== Tial1 Nucleolysin TIAR in Mus musculus [P70318] (entries 1 to 176 of 353) ==

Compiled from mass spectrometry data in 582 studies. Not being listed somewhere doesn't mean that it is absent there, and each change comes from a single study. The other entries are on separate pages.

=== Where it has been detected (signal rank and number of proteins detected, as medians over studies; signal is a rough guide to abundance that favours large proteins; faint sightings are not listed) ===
- cortical GFP-negative cells: rank 370 of 3200 (1 study)
- cortical thymic epithelial cells: rank 490 of 2900 (1 study)
- retinal progenitor cells: rank 770 of 4700 (1 study)
- embryonic cerebral cortex: rank 920 of 6200 (2 studies, 780 to 1000)
- forebrain excitatory neurons: rank 800 of 4700 (1 study)
- spinal cord neural stem cells: rank 870 of 5400 (1 study)
- hepatoma cells: rank 1200 of 8600 (1 study)
- pluripotent stem cells: rank 1100 of 7000 (1 study)
- inhibitory forebrain neurons: rank 820 of 3800 (1 study)
- somites: rank 1200 of 7500 (1 study)
- dentate gyrus granule cell layer: rank 890 of 3700 (1 study)
- blood progenitor cells: rank 1400 of 8300 (1 study)
- anterior presomitic mesoderm: rank 1300 of 7500 (1 study)
- CD4+ T cells: rank 1200 of 6600 (8 studies, middle half 1000 to 1300)
- spinal cord stem cell cultures: rank 1100 of 4900 (1 study)
- dorsal root ganglion macrophages: rank 650 of 1900 (1 study)
- pancreatic epithelial cells: rank 1100 of 5400 (1 study)
- MutuDC cells: rank 1200 of 6400 (1 study)
- lymph node T cells: rank 1300 of 7000 (1 study)
- fibroblasts: rank 1200 of 6400 (2 studies, 1200 to 1300)
- IMG microglial cells: rank 1400 of 7700 (2 studies)
- MIN6 cells: rank 1200 of 5600 (2 studies, 920 to 1500)
- ovary: rank 1400 of 6900 (2 studies, 1100 to 1600)
- NCU10K cells: rank 1000 of 3600 (1 study)
- CD8+ T cells: rank 1300 of 6500 (15 studies, middle half 1200 to 1500)
- microglia: rank 1300 of 6000 (9 studies, middle half 1200 to 1500)
- posterior presomitic mesoderm: rank 1400 of 7400 (1 study)
- tenocytes: rank 1400 of 6200 (1 study)
- Th2 cells: rank 1500 of 7200 (2 studies, 1300 to 1700)
- T cells: rank 1400 of 6100 (3 studies, 960 to 2500)
- cardiac outflow tract: rank 1400 of 6200 (1 study)
- BMA3.1A7 cells: rank 1300 of 5500 (1 study)
- Ba/F3 cells: rank 1200 of 4900 (3 studies, 1200 to 1300)
- head: rank 1400 of 5800 (1 study)
- J774A.1 cells: rank 1400 of 5900 (1 study)
- spleen: rank 1400 of 6300 (12 studies, middle half 1200 to 1900)
- small intestine: rank 1400 of 6000 (2 studies)
- spleen T cells: rank 1000 of 3300 (1 study)
- Th17 cells: rank 1200 of 4600 (2 studies, 980 to 1500)
- Hoxb8 progenitor cells: rank 1300 of 4800 (1 study)
- muscle satellite cells: rank 950 of 2700 (1 study)
- γδT17 cells: rank 1400 of 6100 (1 study)
- neural progenitor cells: rank 1300 of 4600 (2 studies, 900 to 1600)
- neural stem cells: rank 1200 of 4000 (3 studies, 1100 to 1500)
- tail tendon: rank 900 of 2300 (1 study)
- immortalized macrophages: rank 1300 of 4900 (1 study)
- blastocyst: rank 1300 of 4400 (3 studies, 1100 to 1500)
- forebrain: rank 1600 of 7600 (1 study)
- MEF cells: rank 1400 of 5100 (1 study)
- AML cells: rank 1400 of 5600 (1 study)
- gastruloids: rank 1400 of 5000 (1 study)
- embryonic stem cells: rank 1400 of 5000 (25 studies, middle half 1200 to 1700)
- preCFU-E bone marrow progenitors: rank 1300 of 4400 (1 study)
- B cells: rank 1600 of 6800 (2 studies, 1500 to 1700)
- C2C12 cells: rank 1700 of 7200 (1 study)
- hippocampal CA pyramidal cell layer: rank 1200 of 3800 (1 study)
- activated B cells: rank 1700 of 7800 (2 studies, 1500 to 2000)
- spermatogonia: rank 1500 of 5900 (2 studies, 1100 to 1900)
- Hepa 1-6 cells: rank 1600 of 6100 (2 studies, 420 to 2700)
- BV-2 cells: rank 1600 of 6100 (4 studies, 1400 to 1700)
- intestinal crypts: rank 1300 of 4100 (1 study)
- LLC cells: rank 1500 of 5500 (1 study)
- preMegE bone marrow progenitors: rank 1300 of 4200 (1 study)
- activated splenocytes: rank 1500 of 5000 (1 study)
- mast cells: rank 1700 of 6600 (1 study)
- cultured microglia: rank 1800 of 7000 (1 study)
- embryonic fibroblasts: rank 1600 of 5500 (25 studies, middle half 1300 to 2200)
- round spermatids: rank 1600 of 6100 (2 studies, 1500 to 1800)
- cortical projection neurons: rank 800 of 1400 (1 study)
- LM3 cells: rank 1600 of 5800 (1 study)
- natural killer cells: rank 1400 of 4600 (2 studies, 1100 to 1800)
- intestinal epithelial cells: rank 1800 of 7300 (1 study)
- hepatocytes: rank 1700 of 6600 (3 studies, 1400 to 2500)
- leukemia stem cells: rank 1700 of 6100 (2 studies, 1400 to 1900)
- CGR8 cells: rank 1700 of 6000 (1 study)
- RAW264.7 cells: rank 1500 of 5100 (4 studies, 1100 to 1700)
- embryo: rank 1600 of 5400 (2 studies, 1500 to 1700)
- GT1-7 cells: rank 1300 of 3700 (1 study)
- stomach: rank 1900 of 7700 (3 studies, 1700 to 2200)
- large intestine: rank 1900 of 7300 (1 study)
- thymus: rank 1900 of 7800 (3 studies, 1200 to 2500)
- Paneth cells: rank 1500 of 4600 (1 study)
- spinal cord macrophages: rank 2000 of 8400 (1 study)
- primary myoblasts: rank 1600 of 5000 (2 studies, 1500 to 1600)
- type II pneumocytes: rank 880 of 1600 (1 study)
- B16 cells: rank 1600 of 5600 (1 study)
- neocortex: rank 1600 of 5100 (1 study)
- submandibular gland: rank 1400 of 3900 (1 study)
- cortical neurons: rank 1700 of 5500 (7 studies, 1300 to 2500)
- sublingual gland: rank 1400 of 3900 (1 study)
- liver sinusoidal endothelial cells: rank 1800 of 6500 (1 study)
- paw skin: rank 1900 of 6900 (2 studies)
- Paneth cells (Mus musculus with Salmonella enterica): rank 1500 of 4600 (1 study)
- T-cell blasts: rank 1500 of 4100 (1 study)
- immortalized bone marrow-derived macrophages: rank 1500 of 4400 (5 studies, 1500 to 2100)
- granulosa cells: rank 1300 of 3200 (1 study)
- cytotoxic T cells: rank 1900 of 6600 (5 studies, 1300 to 2300)
- pancreas: rank 2000 of 7400 (2 studies, 1500 to 2500)
- cerebellum: rank 1700 of 5500 (9 studies, middle half 1200 to 2100)
- pancreatic islets: rank 1800 of 5900 (5 studies, 820 to 2200)
- activated T cells: rank 1100 of 2300 (1 study)
- intestine: rank 2000 of 7600 (3 studies, 810 to 3000)
- embryo head: rank 2000 of 7400 (1 study)
- nucleus accumbens: rank 1700 of 5400 (1 study)
- blood myeloid cells: rank 1800 of 6000 (1 study)
- jejunum: rank 1700 of 5400 (3 studies, 1500 to 2200)
- glomeruli: rank 2300 of 9700 (1 study)
- Pfa1 embryonic fibroblasts: rank 1200 of 2800 (1 study)
- AML12 cells: rank 1500 of 4100 (3 studies, 1400 to 2200)
- neural retina: rank 1900 of 6200 (2 studies, 1700 to 2100)
- marginal zone B cells: rank 1700 of 4900 (1 study)
- splenic marginal zone B cells: rank 1700 of 4900 (1 study)
- bone marrow: rank 2100 of 7600 (2 studies, 1400 to 2800)
- macrophages: rank 1800 of 5500 (2 studies, 1700 to 1900)
- bone marrow monocytes: rank 1500 of 4100 (1 study)
- bone marrow-derived macrophages: rank 1900 of 6100 (9 studies, middle half 1800 to 2200)
- midbrain: rank 1700 of 5100 (1 study)
- thoracic aorta: rank 2200 of 7900 (1 study)
- naive CD8+ T cells: rank 1700 of 4700 (2 studies, 1500 to 1900)
- muscle stem cells: rank 1900 of 5900 (2 studies, 1600 to 2100)
- oocytes: rank 1500 of 3600 (5 studies, 1000 to 2100)
- lens fiber cells: rank 1200 of 2400 (1 study)
- mammary tumor cells: rank 1300 of 2800 (2 studies, 1200 to 1400)
- femur: rank 2000 of 6200 (1 study)
- spleen B cells: rank 1900 of 5900 (2 studies, 1500 to 2300)
- neuroblastoma tumor: rank 2300 of 8200 (2 studies, 1900 to 2600)
- pre-B cells: rank 1400 of 3000 (2 studies, 990 to 1700)
- peritoneal mast cells: rank 1700 of 4700 (1 study)
- RAW264.7 cells (Mus musculus with Streptococcus suis): rank 1300 of 2800 (1 study)
- kidney tubules: rank 2000 of 6100 (2 studies, 1900 to 2000)
- reticulocytes: rank 1200 of 2500 (1 study)
- pericytes: rank 1800 of 5000 (1 study)
- liver endothelial cells: rank 1600 of 4100 (1 study)
- nucleus pulposus: rank 1700 of 4300 (1 study)
- forearm bone: rank 2000 of 6400 (1 study)
- left atrium: rank 1900 of 5300 (2 studies, 1500 to 2300)
- NIH-3T3 cells: rank 1900 of 5300 (6 studies, 1600 to 2400)
- C2C12 myotubes: rank 1900 of 5400 (2 studies, 1800 to 2000)
- lung fibroblasts: rank 2200 of 7100 (1 study)
- pancreatic cancer cells: rank 2200 of 7100 (1 study)
- kidney medullary cells: rank 1700 of 4200 (1 study)
- bone marrow pro/pre-B cells: rank 1700 of 4200 (1 study)
- right atrium: rank 2000 of 5500 (2 studies, 1500 to 2400)
- astrocytes: rank 2100 of 6200 (1 study)
- podocytes: rank 2000 of 5500 (2 studies, 1800 to 2100)
- naive CD4+ T cells: rank 1500 of 3100 (1 study)
- lung adenocarcinoma cells: rank 2000 of 5500 (1 study)
- preosteoclasts: rank 2000 of 5600 (1 study)
- Hoxb8-derived macrophages: rank 1900 of 5100 (2 studies, 1600 to 2300)
- LSK hematopoietic stem and progenitor cells: rank 1100 of 1500 (1 study)
- skin fibroblasts: rank 2000 of 5400 (1 study)
- cultured hippocampal neurons: rank 1800 of 4400 (1 study)
- CLU177 cells: rank 1800 of 4100 (1 study)
- small cell lung cancer cells: rank 2100 of 5700 (1 study)
- retina: rank 1800 of 4500 (9 studies, middle half 1400 to 2300)
- pelvis: rank 2100 of 6100 (1 study)
- Pfa1 cells: rank 1800 of 4100 (1 study)
- peritoneal macrophages: rank 2300 of 6800 (1 study)
- morula: rank 1800 of 4300 (2 studies, 1800 to 1900)
- dorsal root ganglion: rank 2500 of 7900 (3 studies, 1800 to 3100)
- cancer-associated fibroblasts: rank 2100 of 5500 (1 study)
- gonadal adipose tissue: rank 2300 of 6400 (1 study)
- lung neutrophils: rank 1800 of 4200 (1 study)
- hippocampal neurons: rank 2400 of 7300 (2 studies, 2400 to 2500)
- back skin: rank 1700 of 3600 (1 study)
- testis: rank 2200 of 5900 (7 studies, 1300 to 2500)
- lung: rank 2300 of 6300 (13 studies, middle half 2200 to 2500)
- hypothalamus: rank 2300 of 6200 (6 studies, 2200 to 2900)
- primary neurons: rank 2800 of 9200 (1 study)
- lung tumor: rank 2100 of 5000 (2 studies, 1000 to 3100)
- blood basophils: rank 1800 of 3700 (1 study)
- TtT/GF cells: rank 1300 of 2000 (1 study)
- pancreatic cancer organoids: rank 2100 of 5100 (1 study)
- bone marrow neutrophils: rank 1900 of 4000 (3 studies, 690 to 2000)
- kidney glomerulus: rank 2800 of 8800 (1 study)
- striatum: rank 2300 of 6100 (6 studies, 1700 to 3900)